Equus caballus mitochondrial ribosomal protein S23 (MRPS23)

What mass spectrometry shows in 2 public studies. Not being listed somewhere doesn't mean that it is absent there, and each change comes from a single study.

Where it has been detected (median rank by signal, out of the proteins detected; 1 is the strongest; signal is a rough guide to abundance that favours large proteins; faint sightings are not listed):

- right ventricle; rank 1500 of 4600 (1 study)
- left ventricle; rank 1500 of 4500 (1 study)
- right atrium; rank 1600 of 4800 (1 study)
- left atrium; rank 1500 of 3500 (2 studies, 1500 to 1600)